## PP_4554 – Activator of Hsp90 ATPase homologue 1-like C-terminal domain-containing protein, Pseudomonas putida

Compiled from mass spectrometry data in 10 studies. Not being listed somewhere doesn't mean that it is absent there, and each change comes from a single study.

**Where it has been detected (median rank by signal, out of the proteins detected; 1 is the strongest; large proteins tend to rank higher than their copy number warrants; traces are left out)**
cultured cells: rank 910 of 2100 (8 studies, middle half 790 to 1300)

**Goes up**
engineered Pseudomonas putida KT2440 strain 2162 cells; fleQ deletion vs parent strain: 2.8× (n=4)
Pseudomonas putida KT2440 wild-type strain cultures; acetate vs glucose as carbon source: quantified only in WT acetate (n=3)
Pseudomonas putida KT2440 wild-type cells carrying plasmid pTE518; 0.5 g/L isoprenol vs glucose: 2.5× (n=2)
Pseudomonas putida KT2440 engineered strain 2595; 24 h vs 8 h in deepwell plates: 5.6× (n=3)
Pseudomonas putida KT2440 engineered strain 2595; 48 h vs 8 h in deepwell plates: 5.5× (n=3)
Pseudomonas putida KT2440 engineered strain 2595; 24 h vs 8 h in tubes: 3.4× (n=3)
Pseudomonas putida KT2440 engineered strain 2595; 48 h vs 8 h in tubes: 5.7× (n=3)
Pseudomonas putida KT2440 CRISPRi strains engineered for isoprenol production; CRISPRi PP_0368+PP_0437 vs control strain: 2.1× (n=3)
Pseudomonas putida KT2440 CRISPRi strains engineered for isoprenol production; CRISPRi PP_0368+PP_0751+PP_0812+PP_0815 vs control strain: 3.8× (n=3)
Pseudomonas putida KT2440 CRISPRi strains engineered for isoprenol production; CRISPRi PP_0368+PP_0751+PP_0812 vs control strain: 3.1× (n=3)
Pseudomonas putida KT2440 CRISPRi strains engineered for isoprenol production; CRISPRi PP_0368+PP_0751+PP_0813 vs control strain: 3.7× (n=3); this study has 15 more such comparisons
rhamnolipid-producing Pseudomonas putida JAG1 (KT2440 derivative) cells grown in M9 mineral medium; acetate vs glucose as sole carbon source: 2.4× (n=5)

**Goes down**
Pseudomonas putida KT2440 cultures; CRISPRi of PP_0226, PP_0597, PP_4678 vs control strain: 5.4× (n=3)
genome-reduced Pseudomonas putida KT2440 SEM1.4 cells grown on acetate minimal medium; acetate-evolved clone vs parental strain, both grown in 100 mM acetate: 7.5× (n=4)
genome-reduced Pseudomonas putida KT2440 SEM1.4 cells grown on acetate minimal medium; gacA E197K and fabB L77P double mutant vs parental strain, both grown in 100 mM acetate: 9.2× (n=4)